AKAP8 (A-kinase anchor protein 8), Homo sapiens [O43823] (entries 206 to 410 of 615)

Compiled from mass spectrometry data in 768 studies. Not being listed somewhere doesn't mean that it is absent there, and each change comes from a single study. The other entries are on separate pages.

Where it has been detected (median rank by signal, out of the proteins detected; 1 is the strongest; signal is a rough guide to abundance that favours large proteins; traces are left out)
* OPM-2 cells  #2800 of 8100 (1 study)
* A549-ACE2 cells  #2300 of 5700 (3 studies, 1900 to 2500)
* MDA-MB-231 cells  #2300 of 5700 (22 studies, middle half 1800 to 2800)
* 22Rv1 cells  #2300 of 5500 (6 studies, 1200 to 4300)
* U-87 MG cells  #2700 of 7900 (2 studies, 2400 to 3100)
* HPB-ALL cells  #1800 of 3200 (1 study)
* valve interstitial cells  #2700 of 7600 (1 study)
* HSMM-C3 cells  #2000 of 4100 (1 study)
* astrocytes (Homo sapiens with Human immunodeficiency virus 1 with Severe acute respiratory syndrome coronavirus 2)  #2300 of 5600 (1 study)
* RCC4 cells  #2500 of 6300 (1 study)
* HT-1080 cells  #2200 of 5000 (5 studies, 1800 to 2500)
* EGI-1 cells  #2400 of 5800 (1 study)
* MAST109 cells  #2900 of 8700 (1 study)
* pancreatic cancer cell lines  #1900 of 3500 (1 study)
* RS4;11 cells  #2400 of 5800 (1 study)
* memory T cells  #2300 of 5500 (1 study)
* tumor  #2500 of 6200 (1 study)
* medulloblastoma tumor  #2900 of 8300 (1 study)
* WM239A cells  #2700 of 7200 (1 study)
* iPSC-derived cardiac cells  #2600 of 6800 (1 study)
* induced hepatocytes  #2400 of 5900 (1 study)
* A549-ACE2 cells (Homo sapiens with Severe acute respiratory syndrome coronavirus 2)  #2400 of 5700 (3 studies, 1800 to 2400)
* HSC-6 cells  #1800 of 3200 (1 study)
* Hs 578T cells  #2400 of 5600 (2 studies, 2300 to 2400)
* mesangial cells  #2600 of 6800 (1 study)
* spleen  #1800 of 3200 (1 study)
* NCI-H838 cells  #1800 of 3100 (1 study)
* glioma stem cells  #2900 of 8500 (2 studies, 2700 to 3200)
* giant cell tumor of bone cells  #2700 of 7000 (1 study)
* low-grade serous ovarian cancer cells  #1900 of 3400 (1 study)
* H1792 cells  #1700 of 2900 (1 study)
* PEO1 cells  #2500 of 6300 (1 study)
* HFFF-TERT fibroblasts  #2700 of 6900 (2 studies, 2100 to 3200)
* Mast97 cells  #3000 of 8700 (1 study)
* bladder cancer cell lines  #2200 of 4900 (1 study)
* SEM cells  #2900 of 8100 (1 study)
* stem cell-derived cerebral organoids  #2400 of 5600 (1 study)
* VCaP cells  #2600 of 6300 (2 studies, 2500 to 2600)
* RD cells  #2800 of 7700 (2 studies, 2100 to 3500)
* colon organoids  #2800 of 7500 (1 study)
* ARPE-19 cells  #2900 of 8300 (1 study)
* A-498 cells  #2400 of 5300 (2 studies, 2300 to 2500)
* pericytes  #2600 of 6500 (1 study)
* Flp-In 293 cells  #2800 of 7700 (1 study)
* foreskin fibroblasts  #2800 of 7200 (1 study)
* SH-SY5Y cells  #2800 of 7500 (11 studies, middle half 2600 to 3100)
* HFFF-TERT fibroblasts (Homo sapiens with Vaccinia virus)  #2700 of 6900 (2 studies, 2100 to 3300)
* Ramos cells  #2400 of 5500 (2 studies, 2200 to 2700)
* HFFF-TERT fibroblasts (Homo sapiens with human cytomegalovirus)  #2800 of 7300 (1 study)
* dermal fibroblasts  #2500 of 5800 (5 studies, 1700 to 3600)
* ML-2 cells  #2500 of 5800 (1 study)
* AC16 cells (Homo sapiens with Severe acute respiratory syndrome coronavirus 2)  #2200 of 4400 (1 study)
* iPSC-derived cardiomyocytes  #2600 of 6200 (5 studies, 1800 to 3600)
* SUM159PT cells  #2500 of 5600 (5 studies, 2100 to 2900)
* A549 cells (Homo sapiens with Influenza A virus)  #2800 of 7100 (4 studies, 440 to 3800)
* K562 cells  #2700 of 6500 (18 studies, middle half 2200 to 3500)
* prostate cancer cells  #3000 of 8400 (2 studies, 2500 to 3500)
* urothelial tumoroids  #2000 of 3800 (1 study)
* T cells  #2200 of 4600 (4 studies, 1800 to 2800)
* GP2d cells  #2600 of 6200 (1 study)
* DLD-1 cells  #2500 of 5600 (6 studies, 1400 to 3800)
* MCF7-TR cells  #1900 of 3100 (1 study)
* SKOV3-IP1 cells  #2700 of 6300 (1 study)
* iPSC-derived endothelial cells  #2800 of 6700 (1 study)
* PC-3 and PC-3M cells  #1700 of 2600 (1 study)
* HepG2 cells  #2700 of 6400 (18 studies, middle half 2300 to 3200)
* astrocytes (Homo sapiens with Severe acute respiratory syndrome coronavirus 2)  #2500 of 5600 (1 study)
* CD4+CCR6+ T cells  #2400 of 5000 (1 study)
* transplanted colon organoids  #2800 of 6700 (1 study)
* NB1 cells  #3100 of 8300 (2 studies, 2200 to 4000)
* MelJuSo cells  #2400 of 5000 (2 studies, 1800 to 3000)
* pancreatic duct-like organoids  #2400 of 5200 (2 studies, 2300 to 2600)
* naive T cells  #2500 of 5400 (1 study)
* Ewing sarcoma xenograft tumors (Homo sapiens with Mus musculus)  #2500 of 5600 (1 study)
* pancreatic neuroendocrine neoplasm  #2800 of 7000 (1 study)
* GSC456 glioblastoma stem cells  #2800 of 7000 (1 study)
* MRC-5 cells  #2300 of 4700 (2 studies, 2200 to 2400)
* T2 cells  #2300 of 4700 (1 study)
* NCI-H1568 cells  #2900 of 7200 (1 study)
* medulloblastoma  #3000 of 7700 (2 studies, 2800 to 3200)
* Caco-2 cells (Homo sapiens with Severe acute respiratory syndrome coronavirus 2)  #2400 of 5100 (4 studies, 1600 to 3000)
* KM12SM cells  #2800 of 6700 (1 study)
* H9 embryonic stem cells  #2300 of 4600 (1 study)
* JeKo-1 cells  #2600 of 5500 (1 study)
* H1975 cells  #1900 of 3000 (1 study)
* pancreatic cancer cells  #2800 of 6300 (3 studies, 2400 to 3800)
* granulosa cells  #2400 of 4600 (3 studies, 2300 to 2900)
* prostate cancer organoids  #2900 of 7100 (1 study)
* CD8+ CAR-T cells  #2800 of 6400 (1 study)
* PANC-1 cells  #3000 of 7200 (4 studies, 2400 to 4100)
* MUTZ-3 cells  #2300 of 4200 (1 study)
* liver  #2700 of 5900 (2 studies, 2500 to 2900)
* CuFi-5 cells  #2100 of 3700 (1 study)
* kidney tubular epithelial cells  #3400 of 9200 (1 study)
* stem cell-derived islets  #2400 of 4700 (1 study)
* glioblastoma cells  #3300 of 8700 (2 studies, 3100 to 3400)
* luminal progenitor cells  #2700 of 5800 (1 study)
* H460 cells  #2400 of 4800 (2 studies, 1300 to 3500)
* LPS141 cells  #2900 of 6600 (1 study)
* Caco-2 cells  #2700 of 6000 (4 studies, 2100 to 3600)
* mobilized peripheral blood CD34+ cells  #3200 of 8300 (1 study)
* A549-ACE2 cells (Homo sapiens with Severe acute respiratory syndrome-related coronavirus)  #2700 of 5700 (1 study)
* BT-474 cells  #2700 of 5800 (4 studies, 1600 to 3300)
* LOUCY cells  #2100 of 3600 (1 study)
* liver spheroids  #2700 of 5900 (1 study)
* D283 Med cells  #3500 of 9600 (1 study)
* TT cells  #3200 of 8100 (1 study)
* MIA PaCa-2 cells  #2800 of 6100 (8 studies, middle half 2200 to 3100)
* mammary epithelial and breast cancer cell lines  #2300 of 4300 (1 study)
* bone marrow mesenchymal stem cells  #3000 of 7100 (1 study)
* A2780 cells  #3100 of 7600 (2 studies, 2900 to 3300)
* HAP1 cells  #3000 of 7100 (11 studies, middle half 2100 to 3800)
* iPSC-derived retinal pigment epithelium  #3100 of 7600 (1 study)
* OMM2.5 cells  #2100 of 3400 (1 study)
* CCRF-CEM cells  #2200 of 3600 (1 study)
* iPSC-derived macrophages  #3000 of 7200 (2 studies, 2700 to 3400)
* KARPAS-45 cells  #2100 of 3400 (1 study)
* melanoma tumor  #1900 of 2700 (1 study)
* LNCaP AI cells  #3000 of 6700 (1 study)
* BT40 cells  #2500 of 4600 (1 study)
* glioblastoma primary cells  #2000 of 3200 (1 study)
* A549-hACE2 cells  #3000 of 6700 (1 study)
* trophoblast stem cells  #2600 of 5200 (2 studies, 2500 to 2800)
* tonsil  #2600 of 5000 (1 study)
* HepAD38 cells  #2400 of 4400 (1 study)
* A549-hACE2 cells (Homo sapiens with Severe acute respiratory syndrome coronavirus 2)  #3000 of 6700 (1 study)
* liver sinusoidal endothelial cells  #3000 of 6800 (1 study)
* HD-MB03 cells  #2400 of 4300 (2 studies, 2300 to 2500)
* SK-N-BE(2) cells  #3000 of 6600 (2 studies, 2000 to 4000)
* H441 cells  #3200 of 7600 (3 studies, 1200 to 4200)
* coronary artery endothelial cells  #2600 of 4800 (2 studies, 2100 to 3000)
* lymphoblastoid cells  #2200 of 3600 (2 studies, 1800 to 2700)
* thymus  #2100 of 3100 (1 study)
* HUVEC-CS cells  #2900 of 5900 (1 study)
* SK-MEL-2 cells  #3000 of 6600 (1 study)
* enteroids  #3000 of 6300 (1 study)
* SK-N-BE(2)-C cells  #2600 of 4700 (1 study)
* leukemic stem/progenitor cells  #3300 of 7800 (1 study)
* SCC-25 cells  #2200 of 3300 (1 study)
* A1847 cells  #2500 of 4400 (1 study)
* AML blasts  #2900 of 5800 (2 studies, 2500 to 3300)
* ABC-1 cells  #2200 of 3300 (1 study)
* cerebral organoids  #3000 of 6500 (6 studies, 1900 to 4100)
* ALL-SIL cells  #2200 of 3300 (1 study)
* monocyte-derived macrophages  #2900 of 5700 (4 studies, 1200 to 3800)
* peripheral blood leukemia cells  #2900 of 5600 (3 studies, 1800 to 3200)
* Caki-1 cells  #2200 of 3400 (1 study)
* lung tumor  #2900 of 5800 (2 studies, 2500 to 3400)
* lung  #3600 of 8800 (3 studies, 2500 to 3600)
* EA.hy926 cells  #3400 of 7900 (2 studies, 3300 to 3400)
* GAMG cells  #3200 of 7000 (2 studies, 2800 to 3600)
* MCF10A cells  #3300 of 7200 (5 studies, 2200 to 3900)
* C-28/I2 cells  #2400 of 3800 (1 study)
* A549 cells  #3100 of 6500 (20 studies, middle half 2400 to 3200)
* SiHa cells (Homo sapiens with Human papillomavirus type 16)  #2400 of 3900 (1 study)
* HUVEC  #3400 of 7500 (4 studies, 2600 to 3700)
* honeycomb cyst airway  #2300 of 3500 (1 study)
* P12-ICHIKAWA cells  #2300 of 3300 (1 study)
* DKFZ-BT40 cells  #2900 of 5600 (1 study)
* UPMD2 cells  #2200 of 3200 (1 study)
* T47D cells  #2900 of 5600 (3 studies, 2700 to 2900)
* Capan-2 cells  #2700 of 4900 (1 study)
* peripheral blood mononuclear cells  #3100 of 6100 (4 studies, 1600 to 3400)
* HSB-2 cells  #2300 of 3300 (1 study)
* iPSC-derived cortical neurons  #2900 of 5500 (2 studies, 2700 to 3100)
* KGN cells  #2300 of 3500 (1 study)
* colorectal adenoma  #3100 of 6300 (2 studies, 2900 to 3300)
* intestinal epithelial cell monolayers  #2900 of 5500 (1 study)
* HFF-1 cells (Homo sapiens with Human betaherpesvirus 5)  #2800 of 5100 (1 study)
* HEK293 Flp-In cells  #3700 of 8400 (1 study)
* aortic endothelial cells  #3700 of 8600 (1 study)
* A431/CCKBR cells  #2400 of 3500 (1 study)
* iPS cells  #2600 of 4300 (3 studies, 2000 to 4300)
* PEER cells  #2300 of 3400 (1 study)
* MNT-1 cells  #3000 of 5800 (2 studies, 2400 to 3700)
* NCI-H2030 cells  #3000 of 5600 (2 studies, 2800 to 3200)
* neural stem cells  #3700 of 8400 (2 studies, 3200 to 4200)
* AsPC-1 cells  #2900 of 5300 (2 studies, 2600 to 3300)
* urothelial tumor cells  #2500 of 3700 (1 study)
* MOLT-16 cells  #2300 of 3400 (1 study)
* HFF-1 cells  #3400 of 7200 (2 studies, 2600 to 4200)
* A549 cells (Homo sapiens with Influenza B virus)  #2900 of 5300 (1 study)
* cancer-associated fibroblasts  #3300 of 6700 (2 studies, 2900 to 3700)
* pancreatic tumor  #3700 of 8200 (2 studies, 3500 to 3800)
* craniopharyngioma  #2900 of 5300 (1 study)
* iPSC-derived microglia  #3300 of 6700 (2 studies, 2600 to 4100)
* metastatic pancreatic ductal adenocarcinoma tumor  #3400 of 7000 (1 study)
* monocyte-derived mature dendritic cells (Homo sapiens with Human alphaherpesvirus 1)  #2500 of 3900 (1 study)
* astrocytes  #3000 of 5600 (1 study)
* HMy2.C1R cells  #3600 of 7700 (1 study)
* skin fibroblasts  #2700 of 4300 (4 studies, 1700 to 2900)
* T24 cells  #3600 of 7700 (2 studies, 2800 to 4400)
* 143B cells  #2800 of 4500 (1 study)
* skin tumor  #3300 of 6500 (1 study)
* iPSC-derived myoblasts  #3100 of 5700 (1 study)
* brain endothelial cells  #3800 of 8500 (1 study)
* AGS cells  #3300 of 6400 (2 studies, 3200 to 3500)
* breast tumor  #3400 of 6700 (1 study)
* VL-17A cells  #3300 of 6100 (1 study)
* skin  #2800 of 4500 (2 studies, 2400 to 3200)
* A549 cells (Homo sapiens with Severe acute respiratory syndrome coronavirus 2)  #3200 of 6000 (2 studies, 3200 to 3300)
* iPSC-derived dopaminergic neurons  #3900 of 8800 (1 study)
* LS1034 cells  #3700 of 7900 (1 study)
* tumor pericytes  #3100 of 5600 (1 study)
* LNCaP cells  #3400 of 6700 (3 studies, 2900 to 3700)